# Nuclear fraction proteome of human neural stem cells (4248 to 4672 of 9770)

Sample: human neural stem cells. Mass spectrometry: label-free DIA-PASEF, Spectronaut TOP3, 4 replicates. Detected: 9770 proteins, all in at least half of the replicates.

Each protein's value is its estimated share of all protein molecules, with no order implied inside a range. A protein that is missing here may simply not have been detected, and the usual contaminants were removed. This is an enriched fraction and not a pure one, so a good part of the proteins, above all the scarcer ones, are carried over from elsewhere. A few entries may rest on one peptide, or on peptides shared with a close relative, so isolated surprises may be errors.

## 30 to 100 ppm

| Gene | Protein name |
| --- | --- |
| ABCF3 | ATP-binding cassette sub-family F member 3 |
| ACD | Adrenocortical dysplasia protein homolog |
| ACO1 | Cytoplasmic aconitate hydratase |
| AGAP3 | Arf-GAP with GTPase, ANK repeat and PH domain-containing protein 3 |
| AP3S1 | AP-3 complex subunit sigma-1 |
| APOBEC3C | DNA dC->dU-editing enzyme APOBEC-3C |
| APTX | Aprataxin |
| ARHGAP5 | Rho GTPase-activating protein 5 |
| ASAP2 | Arf-GAP with SH3 domain, ANK repeat and PH domain-containing protein 2 |
| ATXN7L2 | Ataxin-7-like protein 2 |
| B4GAT1 | Beta-1,4-glucuronyltransferase 1 |
| BBX | HMG box transcription factor BBX |
| BUB1B | Mitotic checkpoint serine/threonine-protein kinase BUB1 beta |
| C1D | Nuclear nucleic acid-binding protein C1D |
| C2CD4C | C2 calcium-dependent domain-containing protein 4C |
| CACFD1 | Calcium channel flower homolog |
| CD58 | Lymphocyte function-associated antigen 3 |
| CDC42EP1 | Cdc42 effector protein 1 |
| CDK5 | Cyclin-dependent kinase 5 |
| CDK5RAP2 | CDK5 regulatory subunit-associated protein 2 |
| CLUH | Clustered mitochondria protein homolog |
| CMPK1 | UMP-CMP kinase |
| CNOT11 | CCR4-NOT transcription complex subunit 11 |
| CNOT7 | CCR4-NOT transcription complex subunit 7 |
| COL4A6 | Collagen alpha-6(IV) chain |
| COL6A1 | Collagen alpha-1(VI) chain |
| DAGLA | Diacylglycerol lipase-alpha |
| DCTN3 | Dynactin subunit 3 |
| DDAH1 | N(G),N(G)-dimethylarginine dimethylaminohydrolase 1 |
| DHRS13 | Dehydrogenase/reductase SDR family member 13 |
| DHX32 | Putative pre-mRNA-splicing factor ATP-dependent RNA helicase DHX32 |
| DTNA | Dystrobrevin alpha |
| DYRK1A | Dual specificity tyrosine-phosphorylation-regulated kinase 1A |
| EGFR | Epidermal growth factor receptor |
| EIF3C | Eukaryotic translation initiation factor 3 subunit C |
| ELOF1 | Transcription elongation factor 1 homolog |
| ENPP1 | Ectonucleotide pyrophosphatase/phosphodiesterase family member 1 |
| EPDR1 | Mammalian ependymin-related protein 1 |
| FAM234B | Protein FAM234B |
| FAM32A | Protein FAM32A |
| FERMT2 | Fermitin family homolog 2 |
| FGD4 | FYVE, RhoGEF and PH domain-containing protein 4 |
| FOLR1 | Folate receptor alpha |
| GALM | Galactose mutarotase |
| GCC1 | GRIP and coiled-coil domain-containing protein 1 |
| GET1 | Guided entry of tail-anchored proteins factor 1 |
| GLUL | Glutamine synthetase |
| GNPAT | Dihydroxyacetone phosphate acyltransferase |
| GOLM1 | Golgi membrane protein 1 |
| GSTK1 | Glutathione S-transferase kappa 1 |
| HAGH | Hydroxyacylglutathione hydrolase, mitochondrial |
| HVCN1 | Voltage-gated hydrogen channel 1 |
| IFT74 | Intraflagellar transport protein 74 homolog |
| ITGB5 | Integrin beta-5 |
| KLHL3 | Kelch-like protein 3 |
| LARP4B | La-related protein 4B |
| LRRC8C | Volume-regulated anion channel subunit LRRC8C |
| MED25 | Mediator of RNA polymerase II transcription subunit 25 |
| MMGT1 | ER membrane protein complex subunit 5 |
| MRPL16 | Large ribosomal subunit protein uL16m |
| MRPS28 | Small ribosomal subunit protein bS1m |
| MSANTD3 | Myb/SANT-like DNA-binding domain-containing protein 3 |
| MTHFSD | Methenyltetrahydrofolate synthase domain-containing protein |
| MYSM1 | Deubiquitinase MYSM1 |
| MYT1L | Myelin transcription factor 1-like protein |
| NCAPG2 | Condensin-2 complex subunit G2 |
| NDN | Necdin |
| NDRG3 | Protein NDRG3 |
| NEK9 | Serine/threonine-protein kinase Nek9 |
| NFAT5 | Nuclear factor of activated T-cells 5 |
| NOA1 | Nitric oxide-associated protein 1 |
| NT5C2 | Cytosolic purine 5'-nucleotidase |
| NUCB2 | Nucleobindin-2 |
| NUFIP1 | FMR1-interacting protein NUFIP1 |
| OAT | Ornithine aminotransferase, mitochondrial |
| OPA1 | Dynamin-like GTPase OPA1, mitochondrial |
| PAM | Peptidyl-glycine alpha-amidating monooxygenase |
| PAM16 | Mitochondrial import inner membrane translocase subunit TIM16 |
| PCLAF | PCNA-associated factor |
| PDF | Peptide deformylase, mitochondrial |
| PGM3 | Phosphoacetylglucosamine mutase |
| PMS2 | Mismatch repair endonuclease PMS2 |
| PNMA1 | Paraneoplastic antigen Ma1 |
| POP1 | Ribonucleases P/MRP protein subunit POP1 |
| PPM1L | Protein phosphatase 1L |
| PPT1 | Palmitoyl-protein thioesterase 1 |
| PRMT3 | Protein arginine N-methyltransferase 3 |
| PRPSAP2 | Phosphoribosyl pyrophosphate synthase-associated protein 2 |
| PSMD10 | 26S proteasome non-ATPase regulatory subunit 10 |
| PSMD9 | 26S proteasome non-ATPase regulatory subunit 9 |
| PTCD2 | Pentatricopeptide repeat-containing protein 2, mitochondrial |
| PTPN11 | Tyrosine-protein phosphatase non-receptor type 11 |
| PUS7 | Pseudouridylate synthase 7 homolog |
| RPTOR | Regulatory-associated protein of mTOR |
| RRAS2 | Ras-related protein R-Ras2 |
| RUSF1 | RUS family member 1 |
| SARM1 | NAD(+) hydrolase SARM1 |
| SCAPER | S phase cyclin A-associated protein in the endoplasmic reticulum |
| SEPTIN6 | Septin-6 |
| SFT2D3 | Vesicle transport protein SFT2C |
| SH3BGRL | Adapter SH3BGRL |
| SKIC2 | Superkiller complex protein 2 |
| SLC25A10 | Mitochondrial dicarboxylate carrier |
| SLC25A15 | Mitochondrial ornithine transporter 1 |
| SLC27A2 | Long-chain fatty acid transport protein 2 |
| SLC39A14 | Metal cation symporter ZIP14 |
| SLC4A8 | Electroneutral sodium bicarbonate exchanger 1 |
| SOD1 | Superoxide dismutase [Cu-Zn] |
| SORBS3 | Vinexin |
| SOX13 | Transcription factor SOX-13 |
| STAT1 | Signal transducer and activator of transcription 1-alpha/beta |
| STX3 | Syntaxin-3 |
| TAF1 | Transcription initiation factor TFIID subunit 1 |
| TCEANC2 | Transcription elongation factor A N-terminal and central domain-containing protein 2 |
| TEDC2 | Tubulin epsilon and delta complex protein 2 |
| TGOLN2 | Trans-Golgi network integral membrane protein 2 |
| TRIM5 | Tripartite motif-containing protein 5 |
| TUBGCP4 | Gamma-tubulin complex component 4 |
| UBR7 | Putative E3 ubiquitin-protein ligase UBR7 |
| UGCG | Ceramide glucosyltransferase |
| URI1 | Unconventional prefoldin RPB5 interactor 1 |
| VAMP7 | Vesicle-associated membrane protein 7 |
| ZBTB44 | Zinc finger and BTB domain-containing protein 44 |
| ZDHHC17 | Palmitoyltransferase ZDHHC17 |
| ZSCAN23 | Zinc finger and SCAN domain-containing protein 23 |
| ZSWIM9 | Uncharacterized protein ZSWIM9 |

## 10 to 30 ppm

| Symbol | Name |
| --- | --- |
| AASDHPPT | L-aminoadipate-semialdehyde dehydrogenase-phosphopantetheinyl transferase |
| ACBD5 | Acyl-CoA-binding domain-containing protein 5 |
| ACBD6 | Acyl-CoA-binding domain-containing protein 6 |
| ACTR10 | Actin-related protein 10 |
| ACTR8 | Actin-related protein 8 |
| ACVR2B | Activin receptor type-2B |
| ADAM15 | Disintegrin and metalloproteinase domain-containing protein 15 |
| ADGRA3 | Adhesion G protein-coupled receptor A3 |
| AFF4 | AF4/FMR2 family member 4 |
| AGAP1 | Arf-GAP with GTPase, ANK repeat and PH domain-containing protein 1 |
| AGPAT5 | 1-acyl-sn-glycerol-3-phosphate acyltransferase epsilon |
| AKAP1 | A-kinase anchor protein 1, mitochondrial |
| AMFR | E3 ubiquitin-protein ligase AMFR |
| ANXA3 | Annexin A3 |
| APLF | Aprataxin and PNK-like factor |
| ARHGEF12 | Rho guanine nucleotide exchange factor 12 |
| ARIH1 | E3 ubiquitin-protein ligase ARIH1 |
| ARK2N | Protein ARK2N |
| ARL8A | ADP-ribosylation factor-like protein 8A |
| ASMTL | Probable bifunctional dTTP/UTP pyrophosphatase/methyltransferase protein |
| ATAD2B | ATPase family AAA domain-containing protein 2B |
| B4GALT1 | Beta-1,4-galactosyltransferase 1 |
| B9D1 | B9 domain-containing protein 1 |
| BAG2 | BAG family molecular chaperone regulator 2 |
| BAG3 | BAG family molecular chaperone regulator 3 |
| BAK1 | Bcl-2 homologous antagonist/killer |
| BCL2L12 | Bcl-2-like protein 12 |
| BCR | Breakpoint cluster region protein |
| BRMS1 | Breast cancer metastasis-suppressor 1 |
| BRWD3 | Bromodomain and WD repeat-containing protein 3 |
| C11orf68 | UPF0696 protein C11orf68 |
| C1orf122 | Uncharacterized protein C1orf122 |
| CA2 | Carbonic anhydrase 2 |
| CAMK2G | Calcium/calmodulin-dependent protein kinase type II subunit gamma |
| CBR4 | 3-oxoacyl-[acyl-carrier-protein] reductase |
| CCDC160 | Coiled-coil domain-containing protein 160 |
| CCDC6 | Coiled-coil domain-containing protein 6 |
| CCDC8 | Coiled-coil domain-containing protein 8 |
| CCNQ | Cyclin-Q |
| CCNT1 | Cyclin-T1 |
| CD2AP | CD2-associated protein |
| CDK7 | Cyclin-dependent kinase 7 |
| CENPB | Major centromere autoantigen B |
| CENPO | Centromere protein O |
| CENPX | Centromere protein X |
| CFAP298 | Cilia- and flagella-associated protein 298 |
| CHD9 | Chromodomain-helicase-DNA-binding protein 9 |
| CIAO1 | Probable cytosolic iron-sulfur protein assembly protein CIAO1 |
| CLDN3 | Claudin-3 |
| CLYBL | Citramalyl-CoA lyase, mitochondrial |
| CPS1 | Carbamoyl-phosphate synthase [ammonia], mitochondrial |
| CRELD1 | Protein disulfide isomerase CRELD1 |
| CRK | Adapter molecule crk |
| CSPG4 | Chondroitin sulfate proteoglycan 4 |
| CTNND2 | Catenin delta-2 |
| CUEDC1 | CUE domain-containing protein 1 |
| CUX2 | Homeobox protein cut-like 2 |
| CXXC5 | CXXC-type zinc finger protein 5 |
| DAB2IP | Disabled homolog 2-interacting protein |
| DCAF5 | DDB1- and CUL4-associated factor 5 |
| DDX19A | ATP-dependent RNA helicase DDX19A |
| DEGS1 | Sphingolipid delta(4)-desaturase DES1 |
| DENND2A | DENN domain-containing protein 2A |
| DEPDC1B | DEP domain-containing protein 1B |
| DERA | Deoxyribose-phosphate aldolase |
| DHDDS | Dehydrodolichyl diphosphate synthase complex subunit DHDDS |
| DMAC1 | Distal membrane-arm assembly complex protein 1 |
| DMAC2 | Distal membrane-arm assembly complex protein 2 |
| DNAAF5 | Dynein axonemal assembly factor 5 |
| DNM1L | Dynamin-1-like protein |
| DPP3 | Dipeptidyl peptidase 3 |
| DROSHA | Ribonuclease 3 |
| DTYMK | Thymidylate kinase |
| E2F2 | Transcription factor E2F2 |
| E2F4 | Transcription factor E2F4 |
| ECE1 | Endothelin-converting enzyme 1 |
| EIF1B | Eukaryotic translation initiation factor 1b |
| EIF2B1 | Translation initiation factor eIF2B subunit alpha |
| EIF2B2 | Translation initiation factor eIF2B subunit beta |
| EIPR1 | EARP and GARP complex-interacting protein 1 |
| ELAC2 | Zinc phosphodiesterase ELAC protein 2 |
| ELFN1 | Protein ELFN1 |
| ELP3 | Elongator complex protein 3 |
| ENPP4 | Bis(5'-adenosyl)-triphosphatase ENPP4 |
| EXOC5 | Exocyst complex component 5 |
| EXOC7 | Exocyst complex component 7 |
| FANCD2 | Fanconi anemia group D2 protein |
| FASTKD2 | FAST kinase domain-containing protein 2, mitochondrial |
| FAT3 | Protocadherin Fat 3 |
| FBH1 | F-box DNA helicase 1 |
| FBN3 | Fibrillin-3 |
| FBXL18 | F-box/LRR-repeat protein 18 |
| FKBP1A | Peptidyl-prolyl cis-trans isomerase FKBP1A |
| FLYWCH2 | FLYWCH family member 2 |
| FNBP1L | Formin-binding protein 1-like |
| FRA10AC1 | Protein FRA10AC1 |
| FRMD4B | FERM domain-containing protein 4B |
| FUCA1 | Tissue alpha-L-fucosidase |
| GAA | Lysosomal alpha-glucosidase |
| GABARAPL2 | Gamma-aminobutyric acid receptor-associated protein-like 2 |
| GFM1 | Elongation factor G, mitochondrial |
| GFUS | GDP-L-fucose synthase |
| GINS2 | DNA replication complex GINS protein PSF2 |
| GNL3L | Guanine nucleotide-binding protein-like 3-like protein |
| GNPNAT1 | Glucosamine 6-phosphate N-acetyltransferase |
| GORAB | RAB6-interacting golgin |
| GPATCH11 | G patch domain-containing protein 11 |
| GPD1L | Glycerol-3-phosphate dehydrogenase 1-like protein |
| GPHN | Gephyrin |
| GPM6B | Neuronal membrane glycoprotein M6-b |
| GPRC5C | G-protein coupled receptor family C group 5 member C |
| GSS | Glutathione synthetase |
| GTF2H4 | General transcription factor IIH subunit 4 |
| HACD2 | Very-long-chain (3R)-3-hydroxyacyl-CoA dehydratase 2 |
| HAUS5 | HAUS augmin-like complex subunit 5 |
| HAX1 | HCLS1-associated protein X-1 |
| HGSNAT | Heparan-alpha-glucosaminide N-acetyltransferase |
| HINT1 | Adenosine 5'-monophosphoramidase HINT1 |
| HRAS | GTPase HRas |
| HSF1 | Heat shock factor protein 1 |
| HTT | Huntingtin |
| IFT122 | Intraflagellar transport protein 122 homolog |
| IFT25 | Intraflagellar transport protein 25 homolog |
| IKZF4 | Zinc finger protein Eos |
| ILDR2 | Immunoglobulin-like domain-containing receptor 2 |
| INO80E | INO80 complex subunit E |
| IRAK4 | Interleukin-1 receptor-associated kinase 4 |
| IRF2 | Interferon regulatory factor 2 |
| IRF3 | Interferon regulatory factor 3 |
| IRGQ | Immunity-related GTPase family Q protein |
| IVD | Isovaleryl-CoA dehydrogenase, mitochondrial |
| KDM5C | Lysine-specific demethylase 5C |
| KIF3A | Kinesin-like protein KIF3A |
| KLF13 | Krueppel-like factor 13 |
| KLHDC4 | Kelch domain-containing protein 4 |
| LCORL | Ligand-dependent nuclear receptor corepressor-like protein |
| LMOD1 | Leiomodin-1 |
| LPCAT3 | Lysophospholipid acyltransferase 5 |
| LRP8 | Low-density lipoprotein receptor-related protein 8 |
| LRRC1 | Leucine-rich repeat-containing protein 1 |
| LRRFIP1 | Leucine-rich repeat flightless-interacting protein 1 |
| MALSU1 | Mitochondrial assembly of ribosomal large subunit protein 1 |
| MAN2B1 | Lysosomal alpha-mannosidase |
| MECOM | Histone-lysine N-methyltransferase MECOM |
| MED12 | Mediator of RNA polymerase II transcription subunit 12 |
| MED18 | Mediator of RNA polymerase II transcription subunit 18 |
| MED22 | Mediator of RNA polymerase II transcription subunit 22 |
| METTL5 | rRNA N(6)-adenosine-methyltransferase METTL5 |
| MGRN1 | E3 ubiquitin-protein ligase MGRN1 |
| Mgu | Uroporphyrinogen-III synthase |
| MIS18A | Protein Mis18-alpha |
| MIX23 | Protein MIX23 |
| MMAB | Corrinoid adenosyltransferase MMAB |
| MMS19 | MMS19 nucleotide excision repair protein homolog |
| MOSPD2 | Motile sperm domain-containing protein 2 |
| MPST | 3-mercaptopyruvate sulfurtransferase |
| MT-ND6 | NADH-ubiquinone oxidoreductase chain 6 |
| MTAP | S-methyl-5'-thioadenosine phosphorylase |
| MTFR1L | Mitochondrial fission regulator 1-like |
| MTG1 | Mitochondrial ribosome-associated GTPase 1 |
| MTIF2 | Translation initiation factor IF-2, mitochondrial |
| MTIF3 | Translation initiation factor IF-3, mitochondrial |
| MTX3 | Metaxin-3 |
| MVD | Diphosphomevalonate decarboxylase |
| MXRA8 | Matrix remodeling-associated protein 8 |
| MYO1D | Unconventional myosin-Id |
| NAA20 | N-alpha-acetyltransferase 20 |
| NADK2 | NAD kinase 2, mitochondrial |
| NARF | Nuclear prelamin A recognition factor |
| NCAPD3 | Condensin-2 complex subunit D3 |
| NCK1 | SH2/SH3 adapter protein NCK1 |
| NDUFA7 | NADH dehydrogenase [ubiquinone] 1 alpha subcomplex subunit 7 |
| NDUFB9 | NADH dehydrogenase [ubiquinone] 1 beta subcomplex subunit 9 |
| NEMF | Ribosome quality control complex subunit NEMF |
| NGFR | Tumor necrosis factor receptor superfamily member 16 |
| NIPA1 | Magnesium transporter NIPA1 |
| NKAPD1 | Uncharacterized protein NKAPD1 |
| NLRX1 | NLR family member X1 |
| NOL12 | Nucleolar protein 12 |
| NOTCH1 | Neurogenic locus notch homolog protein 1 |
| NSD1 | Histone-lysine N-methyltransferase, H3 lysine-36 specific |
| NUDCD1 | NudC domain-containing protein 1 |
| NUDT15 | Nucleotide triphosphate diphosphatase NUDT15 |
| OIP5 | Protein Mis18-beta |
| OTUD6B | Deubiquitinase OTUD6B |
| OTULINL | Inactive ubiquitin thioesterase OTULINL |
| PCYT1A | Choline-phosphate cytidylyltransferase A |
| PDLIM5 | PDZ and LIM domain protein 5 |
| PHF20L1 | PHD finger protein 20-like protein 1 |
| PKN3 | Serine/threonine-protein kinase N3 |
| PLCB4 | 1-phosphatidylinositol 4,5-bisphosphate phosphodiesterase beta-4 |
| PLCG1 | 1-phosphatidylinositol 4,5-bisphosphate phosphodiesterase gamma-1 |
| POGK | Pogo transposable element with KRAB domain |
| POLR3B | DNA-directed RNA polymerase III subunit RPC2 |
| POT1 | Protection of telomeres protein 1 |
| PPP6R3 | Serine/threonine-protein phosphatase 6 regulatory subunit 3 |
| PRDM15 | PR domain zinc finger protein 15 |
| PRKAA1 | 5'-AMP-activated protein kinase catalytic subunit alpha-1 |
| PRKACA | cAMP-dependent protein kinase catalytic subunit alpha |
| PRKD2 | Serine/threonine-protein kinase D2 |
| PRR11 | Proline-rich protein 11 |
| PRUNE1 | Exopolyphosphatase PRUNE1 |
| PRXL2B | Prostamide/prostaglandin F synthase |
| PSD3 | PH and SEC7 domain-containing protein 3 |
| PTPN23 | Tyrosine-protein phosphatase non-receptor type 23 |
| PUDP | Pseudouridine-5'-phosphatase |
| PYGL | Glycogen phosphorylase, liver form |
| QPRT | Nicotinate-nucleotide pyrophosphorylase [carboxylating] |
| RAB12 | Ras-related protein Rab-12 |
| RAB32 | Ras-related protein Rab-32 |
| RABL6 | Rab-like protein 6 |
| RAD54B | DNA repair and recombination protein RAD54B |
| RAD54L | DNA repair and recombination protein RAD54-like |
| REEP3 | Receptor expression-enhancing protein 3 |
| RHPN1 | Rhophilin-1 |
| RINT1 | RAD50-interacting protein 1 |
| RNASEH2A | Ribonuclease H2 subunit A |
| RNF169 | E3 ubiquitin-protein ligase RNF169 |
| RNPC3 | RNA-binding region-containing protein 3 |
| RPL22L1 | Ribosomal protein eL22-like |
| RPP25L | Ribonuclease P protein subunit p25-like protein |
| RPP38 | Ribonuclease P protein subunit p38 |
| RPS4Y1 | Small ribosomal subunit protein eS4, Y isoform 1 |
| RTF2 | Replication termination factor 2 |
| RTKN2 | Rhotekin-2 |
| SAC3D1 | SAC3 domain-containing protein 1 |
| SCP2 | Sterol carrier protein 2 |
| SDHC | Succinate dehydrogenase cytochrome b560 subunit, mitochondrial |
| SEPTIN10 | Septin-10 |
| SERINC3 | Serine incorporator 3 |
| SETDB1 | Histone-lysine N-methyltransferase SETDB1 |
| SGO1 | Shugoshin 1 |
| SIRT5 | NAD-dependent protein deacylase sirtuin-5, mitochondrial |
| SLC19A1 | Reduced folate transporter |
| SLC1A3 | Excitatory amino acid transporter 1 |
| SLC35B1 | Solute carrier family 35 member B1 |
| SLC39A7 | Zinc transporter SLC39A7 |
| SLC41A3 | Solute carrier family 41 member 3 |
| SLC43A2 | Large neutral amino acids transporter small subunit 4 |
| SLC9A6 | Sodium/hydrogen exchanger 6 |
| SLX4IP | Protein SLX4IP |
| SMAD2 | Mothers against decapentaplegic homolog 2 |
| SNF8 | Vacuolar-sorting protein SNF8 |
| SORL1 | Sortilin-related receptor |
| STRA6 | Receptor for retinol uptake STRA6 |
| SUV39H2 | Histone-lysine N-methyltransferase SUV39H2 |
| TAOK2 | Serine/threonine-protein kinase TAO2 |
| TBC1D10B | TBC1 domain family member 10B |
| TIGD1 | Tigger transposable element-derived protein 1 |
| TIMM21 | Mitochondrial import inner membrane translocase subunit Tim21 |
| TIMMDC1 | Complex I assembly factor TIMMDC1, mitochondrial |
| TKFC | Triokinase/FMN cyclase |
| TLK2 | Serine/threonine-protein kinase tousled-like 2 |
| TM2D1 | TM2 domain-containing protein 1 |
| TM9SF1 | Transmembrane 9 superfamily member 1 |
| TMEM222 | Transmembrane protein 222 |
| TMEM41A | Transmembrane protein 41A |
| TMEM41B | Transmembrane protein 41B |
| TMEM70 | Transmembrane protein 70, mitochondrial |
| TMEM94 | Transmembrane protein 94 |
| TMT1A | Thiol S-methyltransferase TMT1A |
| TOM1L1 | TOM1-like protein 1 |
| TPPP3 | Tubulin polymerization-promoting protein family member 3 |
| TRIM59 | Tripartite motif-containing protein 59 |
| TRIP13 | Pachytene checkpoint protein 2 homolog |
| TRUB1 | Pseudouridylate synthase TRUB1 |
| TSPAN2 | Tetraspanin-2 |
| TSPAN3 | Tetraspanin-3 |
| TTF1 | Transcription termination factor 1 |
| TTI1 | TELO2-interacting protein 1 homolog |
| TTLL4 | Tubulin monoglutamylase TTLL4 |
| UACA | Uveal autoantigen with coiled-coil domains and ankyrin repeats |
| UBE2E3 | Ubiquitin-conjugating enzyme E2 E3 |
| UBE2O | (E3-independent) E2 ubiquitin-conjugating enzyme |
| UBE4B | Ubiquitin conjugation factor E4 B |
| UBTD2 | Ubiquitin domain-containing protein 2 |
| UROD | Uroporphyrinogen decarboxylase |
| USF2 | Upstream stimulatory factor 2 |
| USP1 | Ubiquitin carboxyl-terminal hydrolase 1 |
| VASP | Vasodilator-stimulated phosphoprotein |
| VPS37B | Vacuolar protein sorting-associated protein 37B |
| WDR13 | WD repeat-containing protein 13 |
| WDR19 | WD repeat-containing protein 19 |
| WDR20 | WD repeat-containing protein 20 |
| WEE1 | Wee1-like protein kinase |
| WWOX | WW domain-containing oxidoreductase |
| XPO5 | Exportin-5 |
| XRN1 | 5'-3' exoribonuclease 1 |
| YTHDC2 | 3'-5' RNA helicase YTHDC2 |
| ZBED4 | Zinc finger BED domain-containing protein 4 |
| ZFP64 | Zinc finger protein 64 |
| ZNF268 | Zinc finger protein 268 |
| ZNF385A | Zinc finger protein 385A |
| ZNF445 | Zinc finger protein 445 |
| ZNF574 | Zinc finger protein 574 |
| ZNF639 | Zinc finger protein 639 |
| ZNF770 | Zinc finger protein 770 |
| ZNF85 | Zinc finger protein 85 |
| ZSWIM6 | Zinc finger SWIM domain-containing protein 6 |